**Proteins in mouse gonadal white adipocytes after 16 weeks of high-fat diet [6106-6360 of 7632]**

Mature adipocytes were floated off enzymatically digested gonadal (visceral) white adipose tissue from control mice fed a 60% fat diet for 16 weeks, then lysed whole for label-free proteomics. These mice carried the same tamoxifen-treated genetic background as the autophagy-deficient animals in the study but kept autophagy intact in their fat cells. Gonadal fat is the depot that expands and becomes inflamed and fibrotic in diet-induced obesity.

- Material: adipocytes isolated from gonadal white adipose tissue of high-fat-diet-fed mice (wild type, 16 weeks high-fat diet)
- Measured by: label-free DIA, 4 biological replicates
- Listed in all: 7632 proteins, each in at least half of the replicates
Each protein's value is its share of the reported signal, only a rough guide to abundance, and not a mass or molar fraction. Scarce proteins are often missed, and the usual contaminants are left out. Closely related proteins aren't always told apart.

Nt5dc2 (5'-nucleotidase domain containing 2): 5.8 ppm; Rnf113a2 (Ring finger protein 113A2): 5.8 ppm; Cfhr4 (Complement factor H-related 4): 5.8 ppm; Slc16a10 (Monocarboxylate transporter 10): 5.8 ppm; Dhx35 (Probable ATP-dependent RNA helicase DHX35): 5.8 ppm; Actr5 (Actin-related protein 5): 5.8 ppm; Tlr9 (Toll-like receptor 9): 5.8 ppm; Dnah5 (Dynein axonemal heavy chain 5): 5.8 ppm; Snx16 (Sorting nexin-16): 5.8 ppm; Mphosph8 (M-phase phosphoprotein 8): 5.8 ppm, seen in 3 of 4; Tmod1 (Tropomodulin-1): 5.8 ppm; Arl2bp (ADP-ribosylation factor-like protein 2-binding protein): 5.8 ppm; Pcid2 (PCI domain-containing protein 2): 5.8 ppm; Tmem63b (Mechanosensitive cation channel TMEM63B): 5.8 ppm; Snrk (SNF-related serine/threonine-protein kinase): 5.8 ppm; Ddx54 (ATP-dependent RNA helicase DDX54): 5.8 ppm; Mphosph10 (U3 small nucleolar ribonucleoprotein protein MPP10): 5.8 ppm; Rit1 (GTP-binding protein Rit1): 5.8 ppm; Coa5 (Cytochrome c oxidase assembly factor 5): 5.8 ppm, seen in 3 of 4; Fzd7 (Frizzled-7): 5.8 ppm; Enpp1 (Ectonucleotide pyrophosphatase/phosphodiesterase family member 1): 5.8 ppm; Ppp1r13l (RelA-associated inhibitor): 5.8 ppm.
Mon1b (Vacuolar fusion protein MON1 homolog B): 5.8 ppm; Tomm7 (Mitochondrial import receptor subunit TOM7 homolog): 5.8 ppm; Igkv3-7 (Immunoglobulin kappa variable 3-7): 5.8 ppm; Ctu1 (Cytoplasmic tRNA 2-thiolation protein 1): 5.8 ppm; Foxo3 (Forkhead box protein O3): 5.8 ppm; Cdr2 (Cerebellar degeneration-related protein 2): 5.8 ppm; Iglc2 (Ig lambda-2 chain C region): 5.8 ppm; Ssna1 (Microtubule nucleation factor SSNA1): 5.7 ppm; Map3k7 (Mitogen-activated protein kinase kinase kinase 7): 5.7 ppm; Utp15 (U3 small nucleolar RNA-associated protein 15 homolog): 5.7 ppm; Ltv1 (Protein LTV1 homolog): 5.7 ppm; Stk16 (Serine/threonine-protein kinase 16): 5.7 ppm; Trip13 (Pachytene checkpoint protein 2 homolog): 5.7 ppm; Med19 (Mediator of RNA polymerase II transcription subunit 19): 5.7 ppm, seen in 3 of 4; Uxt (Protein UXT): 5.7 ppm; Aar2 (Protein AAR2 homolog): 5.7 ppm; Ccdc186 (Coiled-coil domain-containing protein 186): 5.7 ppm; Afm (Afamin): 5.7 ppm; Sp3 (Transcription factor Sp3): 5.7 ppm; Mepce (7SK snRNA methylphosphate capping enzyme): 5.7 ppm; Cnot7 (CCR4-NOT transcription complex subunit 7): 5.7 ppm; Trim26 (Tripartite motif-containing protein 26): 5.7 ppm.
Ncs1 (Neuronal calcium sensor 1): 5.7 ppm; Dennd1b (DENN domain-containing protein 1B): 5.7 ppm; Nbeal2 (Neurobeachin-like protein 2): 5.7 ppm; Gpr180 (Integral membrane protein GPR180): 5.7 ppm; Aktip (AKT-interacting protein): 5.7 ppm; Sparcl1 (SPARC-like protein 1): 5.7 ppm; Thada (tRNA (32-2'-O)-methyltransferase regulator THADA): 5.7 ppm; Kdelr2 (ER lumen protein-retaining receptor 2): 5.7 ppm; Oard1 (ADP-ribose glycohydrolase OARD1): 5.7 ppm; Fkbp1b (Peptidyl-prolyl cis-trans isomerase FKBP1B): 5.6 ppm; Ints9 (Integrator complex subunit 9): 5.6 ppm; Castor1 (Cytosolic arginine sensor for mTORC1 subunit 1): 5.6 ppm; Cul9 (Cullin-9): 5.6 ppm; Tox4 (TOX high mobility group box family member 4): 5.6 ppm; Slc35b3 (Adenosine 3'-phospho 5'-phosphosulfate transporter 2): 5.6 ppm; Ppargc1a (Peroxisome proliferator-activated receptor gamma coactivator 1-alpha): 5.6 ppm; Gramd1c (Protein Aster-C): 5.6 ppm; Raph1 (Ras association (RalGDS/AF-6) and pleckstrin homology domains 1): 5.6 ppm; Smim14 (Small integral membrane protein 14): 5.6 ppm; Entpd7 (Ectonucleoside triphosphate diphosphohydrolase 7): 5.6 ppm; Angel2 (Protein angel homolog 2): 5.6 ppm; Ints2 (Integrator complex subunit 2): 5.6 ppm.
Pign (GPI ethanolamine phosphate transferase 1): 5.6 ppm; Akap8l (A-kinase anchor protein 8-like): 5.6 ppm; Xrcc4 (DNA repair protein XRCC4): 5.6 ppm; Dhx16 (Pre-mRNA-splicing factor ATP-dependent RNA helicase DHX16): 5.6 ppm; Thnsl1 (Threonine synthase-like 1): 5.6 ppm; Znf512 (Zinc finger protein 512): 5.6 ppm; Rapgef6 (Rap guanine nucleotide exchange factor (GEF) 6): 5.6 ppm; Fer (Tyrosine-protein kinase Fer): 5.6 ppm; Sft2d3 (Vesicle transport protein SFT2C): 5.6 ppm; Nmnat1 (Nicotinamide/nicotinic acid mononucleotide adenylyltransferase 1): 5.6 ppm; Cachd1 (VWFA and cache domain-containing protein 1): 5.6 ppm; Ulk3 (Serine/threonine-protein kinase ULK3): 5.6 ppm; Med24 (Mediator of RNA polymerase II transcription subunit 24): 5.6 ppm; Pld2 (Phospholipase D2): 5.5 ppm; Fhip1b (FHF complex subunit HOOK-interacting protein 1B): 5.5 ppm; Pi4k2b (Phosphatidylinositol 4-kinase type 2-beta): 5.5 ppm; Mef2d (Myocyte-specific enhancer factor 2D): 5.5 ppm; Scyl3 (Protein-associating with the carboxyl-terminal domain of ezrin): 5.5 ppm; R3hdm2 (R3H domain-containing protein 2): 5.5 ppm; Znf22 (Zinc finger protein 22): 5.5 ppm; Grpel2 (GrpE protein homolog 2, mitochondrial): 5.5 ppm; Ranbp6 (Ran-binding protein 6): 5.5 ppm.
Cfap20 (Cilia- and flagella-associated protein 20): 5.5 ppm; Foxred1 (FAD-dependent oxidoreductase domain-containing protein 1): 5.5 ppm; Rrm2 (Ribonucleoside-diphosphate reductase subunit M2): 5.5 ppm; Dhrs11 (Dehydrogenase/reductase SDR family member 11): 5.5 ppm; Dhx37 (DEAH (Asp-Glu-Ala-His) box polypeptide 37): 5.5 ppm; Wipi1 (WD repeat domain phosphoinositide-interacting protein 1): 5.5 ppm; Nelfe (Negative elongation factor E): 5.5 ppm; Nav2: 5.5 ppm, seen in 3 of 4; Phf2 (Lysine-specific demethylase PHF2): 5.5 ppm; Stard7 (StAR-related lipid transfer protein 7, mitochondrial): 5.5 ppm, seen in 3 of 4; Nle1 (Notchless protein homolog 1): 5.5 ppm; Qtrt2 (Queuine tRNA-ribosyltransferase accessory subunit 2): 5.5 ppm; Mustn1 (Musculoskeletal embryonic nuclear protein 1): 5.5 ppm; Pf4 (Platelet factor 4): 5.5 ppm; Map4k3 (Mitogen-activated protein kinase kinase kinase kinase 3): 5.5 ppm; Fars2 (Phenylalanine--tRNA ligase, mitochondrial): 5.5 ppm; Alpl (Alkaline phosphatase, tissue-nonspecific isozyme): 5.5 ppm; D8Ertd738e (Leydig cell tumor 10 kDa protein homolog): 5.4 ppm, seen in 3 of 4; Arhgap21 (Rho GTPase-activating protein 21): 5.4 ppm; Ncoa3 (Nuclear receptor coactivator 3): 5.4 ppm; Psd4 (PH and SEC7 domain-containing protein 4): 5.4 ppm; Numbl (Numb-like protein): 5.4 ppm.
Nek6 (Serine/threonine-protein kinase Nek6): 5.4 ppm; Irs2 (Insulin receptor substrate 2): 5.4 ppm, seen in 3 of 4; Arhgap29 (Rho GTPase-activating protein 29): 5.4 ppm; Gpkow (G-patch domain and KOW motifs-containing protein): 5.4 ppm; Bptf (Bromodomain PHD finger transcription factor): 5.4 ppm; Oxct2b (Succinyl-CoA:3-ketoacid coenzyme A transferase 2B, mitochondrial): 5.4 ppm, seen in 3 of 4; Zfp91 (E3 ubiquitin-protein ligase ZFP91): 5.4 ppm; Eed (Polycomb protein EED): 5.4 ppm; Rfx1 (MHC class II regulatory factor RFX1): 5.4 ppm; Evi5 (Ecotropic viral integration site 5 protein): 5.4 ppm; Cemip2 (Cell surface hyaluronidase): 5.4 ppm; Tomm40l (Mitochondrial import receptor subunit TOM40B): 5.4 ppm; Usp30 (Ubiquitin carboxyl-terminal hydrolase 30): 5.4 ppm; Pik3cg (Phosphatidylinositol 4,5-bisphosphate 3-kinase catalytic subunit gamma isoform): 5.4 ppm; Hdac10 (Polyamine deacetylase HDAC10): 5.4 ppm; Gsc (Homeobox protein goosecoid): 5.4 ppm, seen in 3 of 4; Gpcpd1 (Glycerophosphocholine phosphodiesterase GPCPD1): 5.4 ppm; Ttc33 (Tetratricopeptide repeat protein 33): 5.4 ppm; Phf11 (PHD finger protein 11): 5.4 ppm; Polr2h (DNA-directed RNA polymerases I, II, and III subunit RPABC3): 5.4 ppm; Itih3 (Inter-alpha-trypsin inhibitor heavy chain H3): 5.4 ppm; Aim2 (Interferon-inducible protein AIM2): 5.4 ppm.
Dhx38 (Pre-mRNA-splicing factor ATP-dependent RNA helicase PRP16): 5.4 ppm; Wac (WW domain-containing adapter protein with coiled-coil): 5.4 ppm; Map3k4 (Mitogen-activated protein kinase kinase kinase 4): 5.4 ppm; Snx29 (Sorting nexin-29): 5.4 ppm; Med1 (Mediator of RNA polymerase II transcription subunit 1): 5.4 ppm; Ilrun (Protein ILRUN): 5.4 ppm; Map3k5 (Mitogen-activated protein kinase kinase kinase 5): 5.3 ppm; Flcn (Folliculin): 5.3 ppm; Katna1 (Katanin p60 ATPase-containing subunit A1): 5.3 ppm; Ctdspl (CTD small phosphatase-like protein): 5.3 ppm; Pigg (Phosphatidylinositol glycan anchor biosynthesis, class G): 5.3 ppm; Pnp2 (Purine nucleoside phosphorylase): 5.3 ppm; Ppp1r11 (E3 ubiquitin-protein ligase PPP1R11): 5.3 ppm; Speg (Striated muscle-specific serine/threonine-protein kinase): 5.3 ppm; Gfod1 (Glucose-fructose oxidoreductase domain-containing protein 1): 5.3 ppm; Dgkd (Diacylglycerol kinase delta): 5.3 ppm; Nkapd1 (NKAP domain containing 1): 5.3 ppm; Kbtbd2 (Kelch repeat and BTB domain-containing protein 2): 5.3 ppm, seen in 3 of 4; Nup37 (Nucleoporin Nup37): 5.3 ppm; Ccdc158 (Coiled-coil domain-containing protein 158): 5.3 ppm; Plekhg5 (Pleckstrin homology domain-containing family G member 5): 5.3 ppm; Rb1 (Retinoblastoma-associated protein): 5.3 ppm, seen in 3 of 4.
Pygm (Glycogen phosphorylase, muscle form): 5.3 ppm; Fgfr1 (Fibroblast growth factor receptor 1): 5.3 ppm; Folr1 (Folate receptor alpha): 5.3 ppm; Ercc2 (General transcription and DNA repair factor IIH helicase subunit XPD): 5.3 ppm; Maco1 (Macoilin): 5.2 ppm; Zc3h13 (Zinc finger CCCH domain-containing protein 13): 5.2 ppm; Cdk19 (Cyclin-dependent kinase 19): 5.2 ppm; Cebpz (CCAAT/enhancer-binding protein zeta): 5.2 ppm; Pola1 (DNA polymerase alpha catalytic subunit): 5.2 ppm; Phkg2 (Phosphorylase b kinase gamma catalytic chain, liver/testis isoform): 5.2 ppm; Atl1 (Atlastin-1): 5.2 ppm; Gtf2e2 (General transcription factor IIE subunit 2): 5.2 ppm; Map3k6 (Mitogen-activated protein kinase kinase kinase 6): 5.2 ppm; Tbc1d2 (TBC1 domain family member 2A): 5.2 ppm; P3h3 (Prolyl 3-hydroxylase 3): 5.2 ppm; Pigx (GPI alpha-1,4-mannosyltransferase I, stabilizing subunit): 5.2 ppm; Cdk13 (Cyclin-dependent kinase 13): 5.2 ppm; Tia1 (Cytotoxic granule associated RNA binding protein TIA1): 5.2 ppm; Adamts5 (A disintegrin and metalloproteinase with thrombospondin motifs 5): 5.2 ppm; Phactr4 (Phosphatase and actin regulator 4): 5.2 ppm; Ints8 (Integrator complex subunit 8): 5.2 ppm; Iqca1l (IQ and AAA domain-containing protein 1-like): 5.2 ppm.
Shroom4 (Protein Shroom4): 5.2 ppm; Ube2e3 (Ubiquitin-conjugating enzyme E2 E3): 5.2 ppm; Rasgrf2 (Ras-specific guanine nucleotide-releasing factor 2): 5.2 ppm; Srbd1 (S1 RNA-binding domain-containing protein 1): 5.2 ppm; Chd1 (Chromodomain-helicase-DNA-binding protein 1): 5.2 ppm; Evi5l (Ecotropic viral integration site 5 like): 5.2 ppm; Apold1 (Apolipoprotein L domain containing 1): 5.2 ppm; Lsm1 (U6 snRNA-associated Sm-like protein LSm1): 5.2 ppm; Pfkfb1 (6-phosphofructo-2-kinase/fructose-2,6-bisphosphatase 1): 5.2 ppm; Brd2 (Bromodomain-containing protein 2): 5.2 ppm; Top3b (DNA topoisomerase 3-beta-1): 5.2 ppm; Gpatch4 (G patch domain-containing protein 4): 5.2 ppm; Mgat4b (Alpha-1,3-mannosyl-glycoprotein 4-beta-N-acetylglucosaminyltransferase B): 5.2 ppm; Stk11 (Serine/threonine-protein kinase STK11): 5.2 ppm; Mvb12a (Multivesicular body subunit 12A): 5.2 ppm; Rreb1 (Ras-responsive element-binding protein 1): 5.2 ppm; Pals1 (Protein PALS1): 5.2 ppm; Syn1 (Synapsin-1): 5.2 ppm; Slc35a3 (UDP-N-acetylglucosamine transporter): 5.1 ppm; Cd5l (CD5 antigen-like): 5.1 ppm; Arid5a (AT-rich interactive domain-containing protein 5A): 5.1 ppm; Pan3 (PAN2-PAN3 deadenylation complex subunit Pan3): 5.1 ppm.
Rbm28 (RNA-binding protein 28): 5.1 ppm; Iglc1 (Immunoglobulin lambda constant 1): 5.1 ppm; Fuom (Fucose mutarotase): 5.1 ppm; Adrb3 (Beta-3 adrenergic receptor): 5.1 ppm; Agt (Angiotensinogen): 5.1 ppm; Sirpb1c (Tyrosine-protein phosphatase non-receptor type substrate 1): 5.1 ppm; Ivns1abp (Influenza virus NS1A-binding protein homolog): 5.1 ppm; Mpo (Myeloperoxidase): 5.1 ppm; Ttc39c (Tetratricopeptide repeat protein 39C): 5.1 ppm; Lrrk2 (Leucine-rich repeat serine/threonine-protein kinase 2): 5.1 ppm; Med25 (Mediator of RNA polymerase II transcription subunit 25): 5.1 ppm; Rmnd1 (Required for meiotic nuclear division protein 1 homolog): 5.1 ppm; Taf5 (Transcription initiation factor TFIID subunit 5): 5.1 ppm; Ppil4 (Peptidyl-prolyl cis-trans isomerase-like 4): 5.1 ppm; Arhgap39 (Rho GTPase-activating protein 39): 5.1 ppm; Bloc1s6 (Biogenesis of lysosome-related organelles complex 1 subunit 6): 5.1 ppm; Pkd2 (Polycystin-2): 5.1 ppm; Rrp8 (Ribosomal RNA-processing protein 8): 5.1 ppm; Rdh10 (Retinol dehydrogenase 10): 5.1 ppm; Polr1a (DNA-directed RNA polymerase I subunit RPA1): 5.1 ppm; Ndufaf5 (Arginine-hydroxylase NDUFAF5, mitochondrial): 5.1 ppm; Tusc1 (Tumor suppressor candidate gene 1 protein homolog): 5.1 ppm.
Vps54 (Vacuolar protein sorting-associated protein 54): 5.1 ppm; Tab2 (TGF-beta-activated kinase 1 and MAP3K7-binding protein 2): 5 ppm; Cyth2 (Cytohesin-2): 5 ppm; Tmem62 (Transmembrane protein 62): 5 ppm; Irf8 (Interferon regulatory factor 8): 5 ppm, seen in 3 of 4; Zbtb7a (Zinc finger and BTB domain-containing protein 7A): 5 ppm; Plau (Urokinase-type plasminogen activator): 5 ppm; Dnah1 (Dynein axonemal heavy chain 1): 5 ppm, seen in 3 of 4; Haus6 (HAUS augmin-like complex, subunit 6): 5 ppm; Dph6 (Diphthine--ammonia ligase): 5 ppm; Epg5 (Ectopic P granules protein 5 homolog): 5 ppm; Zc3h7a (Zinc finger CCCH type containing 7 A): 5 ppm; Custos (Protein CUSTOS): 5 ppm; Cyld (Ubiquitin carboxyl-terminal hydrolase CYLD): 5 ppm; Abca6 (ATP-binding cassette sub-family A member 6): 5 ppm; C1galt1 (Glycoprotein-N-acetylgalactosamine 3-beta-galactosyltransferase 1): 5 ppm; Abca8b (ABC-type organic anion transporter ABCA8B): 5 ppm; Rbm33 (RNA-binding protein 33): 5 ppm; Sh3bp4 (SH3 domain-binding protein 4): 5 ppm; Eif1ad (Probable RNA-binding protein EIF1AD): 5 ppm; Pex39 (Peroxisomal biogenesis factor 39): 5 ppm, seen in 3 of 4; Ccdc13 (Coiled-coil domain-containing protein 13): 5 ppm, seen in 3 of 4.
Dgkh (Diacylglycerol kinase eta): 5 ppm; Ppp2r5c (Protein phosphatase 2, regulatory subunit B', gamma): 5 ppm; Hook2 (Protein Hook homolog 2): 5 ppm; Slc30a5 (Proton-coupled zinc antiporter SLC30A5): 5 ppm; Nfya (Nuclear transcription factor Y subunit alpha): 5 ppm; Mnat1 (CDK-activating kinase assembly factor MAT1): 5 ppm; Edem2 (ER degradation-enhancing alpha-mannosidase-like protein 2): 5 ppm; Ubtd2 (Ubiquitin domain-containing protein 2): 5 ppm; Alg12 (Dol-P-Man:Man(7)GlcNAc(2)-PP-Dol alpha-1,6-mannosyltransferase): 5 ppm; Scaf1 (Splicing factor, arginine/serine-rich 19): 4.9 ppm; Glmn (Glomulin): 4.9 ppm; Rab11a (Ras-related protein Rab-11A): 4.9 ppm; Rbm34 (RNA-binding protein 34): 4.9 ppm.